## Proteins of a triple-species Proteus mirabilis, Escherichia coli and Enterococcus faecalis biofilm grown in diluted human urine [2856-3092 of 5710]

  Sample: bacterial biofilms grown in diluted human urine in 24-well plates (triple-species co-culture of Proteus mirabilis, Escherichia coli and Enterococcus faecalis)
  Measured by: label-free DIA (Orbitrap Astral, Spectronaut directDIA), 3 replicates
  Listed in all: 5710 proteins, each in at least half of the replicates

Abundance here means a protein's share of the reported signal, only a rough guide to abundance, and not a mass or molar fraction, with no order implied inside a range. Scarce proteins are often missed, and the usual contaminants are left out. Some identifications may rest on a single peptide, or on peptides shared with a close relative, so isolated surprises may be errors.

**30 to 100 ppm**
id	name	organism
apaG	Protein ApaG	Proteus mirabilis
argC	N-acetyl-gamma-glutamyl-phosphate reductase	Escherichia coli
aroE	Shikimate dehydrogenase (NADP(+))	Escherichia coli
cdd	Cytidine deaminase	Proteus mirabilis
dtpA	Dipeptide and tripeptide permease A	Proteus mirabilis
dtpA	Dipeptide and tripeptide permease A	Escherichia coli
engB	Probable GTP-binding protein EngB	Escherichia coli
fluC	Fluoride-specific ion channel FluC	Proteus mirabilis
hcp	Hydroxylamine reductase	Proteus mirabilis
hscA	Chaperone protein HscA	Escherichia coli
malT	HTH-type transcriptional regulator MalT	Escherichia coli
mdoH	Glucans biosynthesis glucosyltransferase H	Escherichia coli
plsX	Phosphate acyltransferase	Proteus mirabilis
pncB	Nicotinate phosphoribosyltransferase	Proteus mirabilis
purR	HTH-type transcriptional repressor PurR	Escherichia coli
purT	Formate-dependent phosphoribosylglycinamide formyltransferase	Proteus mirabilis
rbsD	D-ribose pyranase	Proteus mirabilis
rlmN	Dual-specificity RNA methyltransferase RlmN	Proteus mirabilis
rluB	Ribosomal large subunit pseudouridine synthase B	Escherichia coli
rsmB	Ribosomal RNA small subunit methyltransferase B	Proteus mirabilis
ruvA	Holliday junction branch migration complex subunit RuvA	Enterococcus faecalis
surE	5'/3'-nucleotidase SurE	Proteus mirabilis
tmk	Thymidylate kinase	Escherichia coli
trpB	Tryptophan synthase beta chain	Proteus mirabilis
truD	tRNA pseudouridine synthase D	Escherichia coli
ubiC	Chorismate pyruvate-lyase	Proteus mirabilis
WP_000002542.1	signal peptidase I	
WP_000004487.1	lipid asymmetry maintenance protein MlaB	
WP_000012936.1	ornithine carbamoyltransferase	
WP_000020034.1	heme utilization cystosolic carrier protein HutX	
WP_000050139.1	bifunctional phosphopantothenoylcysteine decarboxylase/phosphopantothenate--cysteine ligase CoaBC	
WP_000062311.1	Rho-binding antiterminator	
WP_000066699.1	class I fumarate hydratase	
WP_000072187.1	aga operon transcriptional regulator AgaR	
WP_000083049.1		
WP_000090097.1	colicin uptake protein TolR	
WP_000092069.1	surface-exposed outer membrane lipoprotein YaiW	
WP_000106605.1	Zn(II)/Cd(II)/Pb(II) translocating P-type ATPase ZntA	
WP_000107474.1	aldose 1-epimerase family protein	
WP_000131310.1	Tol-Pal system protein TolQ	
WP_000133193.1	electron transport complex subunit RsxA	
WP_000138846.1	malate synthase A	
WP_000148959.1	NADP(+)-dependent aldehyde reductase	
WP_000175289.1	YtfJ family protein	
WP_000189578.1	esterase FrsA	
WP_000193451.1	two-component system response regulator RssB	
WP_000210150.1		
WP_000214516.1	cardiolipin synthase	
WP_000218480.1	erythrose-4-phosphate dehydrogenase	
WP_000222171.1	YniB family protein	
WP_000235828.1	ornithine carbamoyltransferase	
WP_000257278.1	elongation factor P	
WP_000323571.1	universal stress protein UspA	
WP_000354622.1	acetyl-CoA carboxylase biotin carboxyl carrier protein	
WP_000371013.1	class I SAM-dependent methyltransferase	
WP_000378258.1	membrane protein insertase YidC	
WP_000379257.1	HTH-type transcriptional regulator HdfR	
WP_000383407.1	DNA helicase II	
WP_000406926.1	PTS mannose transporter subunit IIC	
WP_000409203.1	ancillary SecYEG translocon subunit YfgM	
WP_000422035.1	protease SohB	
WP_000445640.1	transcriptional regulator SlyA	
WP_000467098.1	YbaB/EbfC family nucleoid-associated protein	
WP_000473127.1	thiosulfate sulfurtransferase PspE	
WP_000477811.1	thymidine phosphorylase	
WP_000489658.1	beta-barrel assembly-enhancing protease	
WP_000531594.1	spermidine/putrescine ABC transporter ATP-binding protein PotA	
WP_000553451.1	inositol-1-monophosphatase	
WP_000569381.1	glycine betaine ABC transporter ATP binding protein YehX	
WP_000622357.1	citrate (pro-3S)-lyase subunit beta	
WP_000678650.1	murein transglycosylase A	
WP_000682995.1	murein tripeptide ABC transporter substrate-binding protein MppA	
WP_000705201.1	DUF1283 family protein	
WP_000746170.1	LPS assembly protein LptD	
WP_000764731.1	dihydropteroate synthase	
WP_000812048.1	sigma-E factor regulatory protein RseB	
WP_000816232.1	thymidylate synthase	
WP_000835063.1		
WP_000839794.1	ornithine decarboxylase	
WP_000848654.1	amino acid racemase	
WP_000852812.1	met regulon transcriptional regulator MetJ	
WP_000853959.1	menaquinone-dependent protoporphyrinogen IX dehydrogenase	
WP_000854920.1	LexA family transcriptional regulator	
WP_000861711.1		
WP_000899522.1	anaerobic C4-dicarboxylate transporter DcuB	
WP_000905780.1	preprotein translocase subunit SecA	
WP_000905920.1	capsule polysaccharide export inner-membrane protein KpsE	
WP_000940019.1	tRNA (cytosine(32)/uridine(32)-2'-O)-methyltransferase TrmJ	
WP_000961458.1	ABC-F family ATPase	
WP_000965671.1	acid-resistance protein HdeD	
WP_000982270.1	colibactin biosynthesis dehydrogenase ClbD	
WP_000994905.1	murein tripeptide/oligopeptide ABC transporter ATP-binding protein OppF	
WP_000997795.1	pyridoxal phosphate homeostasis protein	
WP_001045530.1	23S rRNA (cytidine(2498)-2'-O)-methyltransferase RlmM	
WP_001066372.1	glutamine amidotransferase	
WP_001076989.1	3,4-dihydroxy-2-butanone-4-phosphate synthase	
WP_001088608.1	DNA-binding transcriptional regulator YciT	
WP_001110514.1	aminoalkylphosphonate N-acetyltransferase	
WP_001124472.1	ISC system 2Fe-2S type ferredoxin	
WP_001136915.1	HPr family phosphocarrier protein	
WP_001149007.1	MFS transporter	
WP_001155227.1	RNA polymerase-binding protein DksA	
WP_001160737.1	heavy metal-binding domain-containing protein	
WP_001192170.1	FAD-dependent 2-octaprenylphenol hydroxylase	
WP_001234850.1	16S rRNA pseudouridine(516) synthase RsuA	
WP_001238369.1	lipocalin Blc	
WP_001240712.1	TonB system transport protein ExbD	
WP_001249136.1	phosphotransferase RcsD	
WP_001250114.1	ferrochelatase	
WP_001251965.1	F0F1 ATP synthase subunit epsilon	
WP_001267498.1	neutral zinc metallopeptidase	
WP_001275112.1	galactose/methyl galactoside ABC transporter permease MglC	
WP_001282368.1	tRNA uridine-5-carboxymethylaminomethyl(34) synthesis GTPase MnmE	
WP_001283456.1	diguanylate cyclase DgcP	
WP_001288583.1	F0F1 ATP synthase subunit delta	
WP_001295378.1	UPF0149 family protein YgfB	
WP_001295474.1	phosphoribosylformylglycinamidine cyclo-ligase	
WP_001295553.1	ATP-dependent RNA helicase DeaD	
WP_001295564.1	iron-sulfur cluster insertion protein ErpA	
WP_001295931.1	chromosome partition protein MukE	
WP_001296510.1	cellulose biosynthesis cyclic di-GMP-binding regulatory protein BcsB	
WP_001298285.1	maltose operon protein MalM	
WP_001304254.1	colibactin non-ribosomal peptide synthetase ClbH	
WP_001304950.1	multidrug transporter subunit MdtE	
WP_001304954.1	cellulose synthase complex periplasmic endoglucanase BcsZ	
WP_001305178.1	extracellular solute-binding protein	
WP_001308392.1	Ivy family C-type lysozyme inhibitor	
WP_001313946.1	Raf kinase inhibitor-like protein YbcL	
WP_001351060.1	TonB-dependent receptor	
WP_001468166.1	threonine ammonia-lyase, biosynthetic	
WP_001468228.1	glutamate synthase large subunit	
WP_001701073.1	peptide chain release factor 2	
WP_002354930.1	ABC transporter permease	
WP_002355669.1	phosphatase PAP2 family protein	
WP_002355777.1	phosphomevalonate kinase	
WP_002355965.1	serine--tRNA ligase	
WP_002356064.1	metal ABC transporter ATP-binding protein	
WP_002356098.1	DUF2974 domain-containing protein	
WP_002356237.1	tRNA pseudouridine(38-40) synthase TruA	
WP_002356744.1	HDIG domain-containing metalloprotein	
WP_002357996.1	DNA-directed RNA polymerase subunit delta	
WP_002358859.1	LacI family transcriptional regulator BopD	
WP_002365019.1	sulfide/dihydroorotate dehydrogenase-like FAD/NAD-binding protein	
WP_002375974.1	WxL domain-containing protein	
WP_002380594.1	guanine deaminase	
WP_002381168.1	cell wall-active antibiotics response protein LiaF	
WP_002394583.1	TIGR00730 family Rossman fold protein	
WP_002413570.1		
WP_002413821.1		
WP_002414144.1	GRP family sugar transporter	
WP_004242565.1	YebY family protein	
WP_004242582.1	YniB family protein	
WP_004243017.1	electron transport complex subunit RsxA	
WP_004243460.1	helix-turn-helix domain-containing protein	
WP_004243688.1	NADH-quinone oxidoreductase subunit J	
WP_004243729.1	UbiX family flavin prenyltransferase	
WP_004243745.1	GNAT family N-acetyltransferase	
WP_004244087.1	dephospho-CoA kinase	
WP_004244211.1	PTS N-acetylgalactosamine transporter subunit IIB	
WP_004244273.1	YbaL family putative K(+) efflux transporter	
WP_004244291.1	CDP-alcohol phosphatidyltransferase family protein	
WP_004244332.1	fimbrial protein	
WP_004244343.1	RNA polymerase sigma factor RpoS	
WP_004244476.1	molybdopterin synthase catalytic subunit MoaE	
WP_004244499.1	GNAT family N-acetyltransferase	
WP_004244607.1	Hcp family type VI secretion system effector	
WP_004244819.1	16S rRNA (uracil(1498)-N(3))-methyltransferase	
WP_004244950.1	dipeptide/tripeptide permease DtpB	
WP_004245193.1	class I SAM-dependent methyltransferase	
WP_004245307.1	PTS IIA-like nitrogen regulatory protein PtsN	
WP_004245329.1	rod shape-determining protein MreC	
WP_004245539.1	4-hydroxythreonine-4-phosphate dehydrogenase PdxA	
WP_004246122.1	DNA recombination protein RmuC	
WP_004246132.1	HTH-type transcriptional regulator MetR	
WP_004246140.1	acetolactate synthase small subunit	
WP_004246185.1	DNA polymerase III subunit chi	
WP_004246223.1	two-component system response regulator BtsR	
WP_004246570.1	AbgT family transporter	
WP_004246616.1	LutB/LldF family L-lactate oxidation iron-sulfur protein	
WP_004246728.1	nickel ABC transporter substrate-binding protein	
WP_004246799.1	nitrogen regulation protein NR(I)	
WP_004246879.1	SIS domain-containing protein	
WP_004246918.1	NAD(+) diphosphatase	
WP_004246971.1	type I pantothenate kinase	
WP_004247018.1	AraC family transcriptional regulator	
WP_004247049.1	YejG family protein	
WP_004247259.1	TetR/AcrR family transcriptional regulator	
WP_004247270.1	iron uptake transporter deferrochelatase/peroxidase subunit	
WP_004247832.1	lipoprotein-releasing ABC transporter ATP-binding protein LolD	
WP_004247914.1	methyltransferase	
WP_004247938.1	GNAT family protein	
WP_004248018.1	FNR family transcription factor	
WP_004248148.1	phage shock protein operon transcriptional activator	
WP_004248237.1	bifunctional nicotinamidase/pyrazinamidase	
WP_004248426.1	thiosulfate ABC transporter substrate-binding protein CysP	
WP_004248666.1	LysR substrate-binding domain-containing protein	
WP_004249112.1	hypothetical protein	
WP_004249849.1	pirin family protein	
WP_004249935.1		
WP_004250065.1	DUF5339 family protein	
WP_004250169.1	hydrogenase 4 subunit B	
WP_004250295.1	NfeD family protein	
WP_004250775.1	flagellar basal body P-ring protein FlgI	
WP_004252236.1	protein disulfide oxidoreductase	
WP_006537822.1	phage terminase small subunit P27 family	
WP_012367484.1	mechanosensitive channel MscK	
WP_012367521.1	cysteine synthase family protein	
WP_012367554.1		
WP_012367571.1		
WP_012367588.1		
WP_012367649.1		
WP_012367664.1	AAA family ATPase	
WP_012367700.1		
WP_012367717.1		
WP_012367750.1	alpha/beta hydrolase	
WP_012367866.1		
WP_012367895.1		
WP_012368001.1	cytosine deaminase	
WP_012368019.1	sugar transporter	
WP_012368038.1		
WP_012368117.1	SDR family NAD(P)-dependent oxidoreductase	
WP_012368270.1	putative ABC transporter permease subunit YbbP	
WP_012368314.1		
WP_012368394.1	WYL domain-containing protein	
WP_012368464.1	MBOAT family O-acyltransferase	
WP_012368528.1	ATP-dependent DNA helicase RecG	
WP_012368614.1	TetR/AcrR family transcriptional regulator C-terminal domain-containing protein	
WP_012368625.1	sulfatase-like hydrolase/transferase	
WP_012368685.1		
WP_012368711.1		
WP_012368830.1		
WP_014525019.1		
WP_014525044.1		
WP_017627964.1	3-phenylpropionate MFS transporter	
WP_036896130.1	DnaA inactivator Hda	
WP_086935844.1		
zapD	Cell division protein ZapD	Proteus mirabilis